## Purified myelin compared with whole white matter homogenate in human brain

Myelin was isolated from post-mortem human normal-appearing subcortical white matter by sucrose density gradient centrifugation with osmotic shocks, and compared with homogenate of the same kind of tissue. The comparison shows which proteins the purification enriches along with the myelin membrane, and which it depletes, such as soluble cytoplasmic and astrocytic proteins.

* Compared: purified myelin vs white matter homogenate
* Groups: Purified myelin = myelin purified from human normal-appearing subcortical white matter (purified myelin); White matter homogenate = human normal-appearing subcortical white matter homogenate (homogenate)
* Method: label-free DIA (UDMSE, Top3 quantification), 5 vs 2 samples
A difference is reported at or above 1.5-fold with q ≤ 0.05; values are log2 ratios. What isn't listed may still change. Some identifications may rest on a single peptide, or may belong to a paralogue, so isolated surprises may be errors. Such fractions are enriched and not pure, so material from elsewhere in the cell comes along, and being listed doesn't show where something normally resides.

Of 682 proteins compared, 59 were higher and 91 lower in “Purified myelin” than in “White matter homogenate”.

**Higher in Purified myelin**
symbol	protein id	log2 ratio	same direction in
PRKCG	P05129	+2.6	4/4
MTHFD1	P11586	+2.3	3/3
KCNAB2	Q13303	+2.2	5/5
EHD1	Q9H4M9	+2.0	5/5
SLC12A2	P55011	+1.9	5/5
LYNX1	P0DP58	+1.7	5/5
FYN	P06241	+1.7	5/5
ANLN	Q9NQW6	+1.7	5/5
STXBP6	Q8NFX7	+1.7	5/5
PLEKHB1	Q9UF11	+1.6	5/5
CADM2	Q8N3J6	+1.5	5/5
CNTNAP1	P78357	+1.5	5/5
NINJ2	Q9NZG7	+1.5	5/5
DNAJB2	P25686	+1.5	5/5
MYADM	Q96S97	+1.4	5/5
PRKCB	P05771	+1.4	5/5
CADM3	Q8N126	+1.4	5/5
PRNP	P04156	+1.3	5/5
GNA11	P29992	+1.3	5/5
NEGR1	Q7Z3B1	+1.3	5/5
MYO1D	O94832	+1.2	5/5
MAG	P20916	+1.2	5/5
CMTM5	Q96DZ9	+1.2	5/5
SEPTIN10	Q9P0V9	+1.2	5/5
FMNL2	Q96PY5	+1.2	5/5
SLC44A1	Q8WWI5	+1.2	5/5
RAB10	P61026	+1.2	5/5
ADAM22	Q9P0K1	+1.1	5/5
MOBP	Q13875	+1.1	5/5
ATP5MF	P56134	+1.1	5/5
SEPTIN4	O43236	+1.1	5/5
STXBP3	O00186	+1.1	5/5
STX7	O15400	+1.1	5/5
FN3K	Q9H479	+1.1	5/5
GLIPR2	Q9H4G4	+1.0	5/5
ATP1A3	P13637	+1.0	5/5
RHOG	P84095	+1.0	5/5
MBP	P02686	+1.0	5/5
GNAI1	P63096	+1.0	5/5
SEPTIN9	Q9UHD8	+1.0	5/5
NFASC	O94856	+1.0	5/5
PLP1	P60201	+1.0	5/5
MT-CO2	P00403	+0.9	5/5
LLGL1	Q15334	+0.9	5/5
GNAQ	P50148	+0.9	5/5
RHOB	P62745	+0.9	5/5
SEPTIN8	Q92599	+0.8	5/5
ATP1B1	P05026	+0.8	5/5
STX1B	P61266	+0.8	5/5
RAP1A	P62834	+0.8	5/5
GOT2	P00505	+0.8	5/5
GPX4	P36969	+0.8	5/5
SEPTIN7	Q16181	+0.8	5/5
GNB1	P62873	+0.7	5/5
THY1	P04216	+0.7	5/5
NME1	P15531	+0.7	5/5
CD81	P60033	+0.7	5/5
GNG7	O60262	+0.6	5/5
STXBP1	P61764	+0.6	5/5

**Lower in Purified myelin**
gene name	protein id	log2 ratio	same direction in
PRDX6	P30041	-4.3	5/5
GOT1	P17174	-4.0	5/5
DDAH1	O94760	-3.9	4/4
GSTP1	P09211	-3.5	5/5
TPI1	P60174	-3.4	5/5
PARK7	Q99497	-3.4	5/5
MARCKS	P29966	-3.3	5/5
UCHL1	P09936	-3.2	5/5
LDHB	P07195	-3.1	5/5
PGK1	P00558	-3.0	5/5
PGAM1	P18669	-3.0	5/5
MDH1	P40925	-3.0	5/5
PPP3CA	Q08209	-3.0	3/3
LGALS1	P09382	-2.9	5/5
HSPE1	P61604	-2.9	2/2
S100A13	Q99584	-2.8	2/2
PSAT1	Q9Y617	-2.8	4/4
ALDH9A1	P49189	-2.8	3/3
AK1	P00568	-2.8	4/4
ENO2	P09104	-2.8	5/5
PEA15	Q15121	-2.7	3/3
NDRG2	Q9UN36	-2.7	3/3
CRYM	Q14894	-2.7	3/3
S100A1	P23297	-2.6	5/5
SRI	P30626	-2.6	3/3
ALDOC	P09972	-2.5	5/5
ANXA5	P08758	-2.5	5/5
PFN1	P07737	-2.5	5/5
RAB6B	Q9NRW1	-2.5	4/4
ATP1A2	P50993	-2.5	5/5
LDHA	P00338	-2.5	5/5
PAFAH1B2	P68402	-2.5	5/5
TALDO1	P37837	-2.4	3/3
SKP1	P63208	-2.4	4/4
GDI1	P31150	-2.4	5/5
FBXO2	Q9UK22	-2.4	5/5
DPYSL3	Q14195	-2.4	5/5
GRHPR	Q9UBQ7	-2.4	3/3
RAP1GDS1	P52306	-2.3	3/3
H2BC12	O60814	-2.3	5/5
FABP5	Q01469	-2.3	5/5
RPS3	P23396	-2.3	3/3
PFN2	P35080	-2.2	5/5
UBA1	P22314	-2.2	4/4
CALR	P27797	-2.2	4/4
TAGLN3	Q9UI15	-2.2	5/5
PTGDS	P41222	-2.2	5/5
BASP1	P80723	-2.1	5/5
EIF4A2	Q14240	-2.1	3/3
VCAN	P13611	-2.1	2/2
ARHGDIA	P52565	-2.1	5/5
CALM2	P0DP24	-2.1	5/5
AKR7A2	O43488	-2.0	4/4
YWHAZ	P63104	-2.0	5/5
GPD1	P21695	-1.9	3/3
PCMT1	P22061	-1.9	5/5
PRDX5	P30044	-1.9	4/4
RNH1	P13489	-1.9	5/5
GNG12	Q9UBI6	-1.9	4/4
CNDP2	Q96KP4	-1.9	5/5
HSP90AA1	P07900	-1.8	5/5
SCRN1	Q12765	-1.8	5/5
CAPZB	P47756	-1.7	5/5
RAN	P62826	-1.7	5/5
YWHAE	P62258	-1.7	5/5
ST13	P50502	-1.7	5/5
AQP4	P55087	-1.7	4/4
HAPLN2	Q9GZV7	-1.6	5/5
PPP2R1A	P30153	-1.6	5/5
HSPA1B	P0DMV9	-1.6	5/5
HSPA6	P17066	-1.6	4/4
GSTM3	P21266	-1.5	3/3
MAPK3	P27361	-1.5	5/5
PHGDH	O43175	-1.5	5/5
CYRIB	Q9NUQ9	-1.4	5/5
HSPD1	P10809	-1.4	5/5
YWHAQ	P27348	-1.4	5/5
CCT7	Q99832	-1.4	5/5
CAP1	Q01518	-1.4	5/5
DDAH2	O95865	-1.3	5/5
ACAT1	P24752	-1.3	5/5
YWHAB	P31946	-1.3	5/5
ADD1	P35611	-1.3	4/4
TUBAL3	A6NHL2	-1.2	5/5
ERMN	Q8TAM6	-1.2	5/5
CBR1	P16152	-1.2	5/5
HSPA8	P11142	-1.2	5/5
ARF5	P84085	-1.1	5/5
ALDOA	P04075	-1.1	5/5
VSNL1	P62760	-0.9	5/5
GSN	P06396	-0.7	5/5

Proteins enriched in the myelin fraction include known myelin and paranodal components such as MAG, CMTM5, PLEKHB1, ANLN, SEPTIN10, FYN, CNTNAP1, NFASC and the CADM adhesion molecules. Soluble cytosolic enzymes (glycolytic enzymes such as TPI1, PGK1 and LDHB) and astrocyte proteins (PEA15, NDRG2, ALDOC) are depleted, consistent with removal of cytoplasm and other cell types during purification.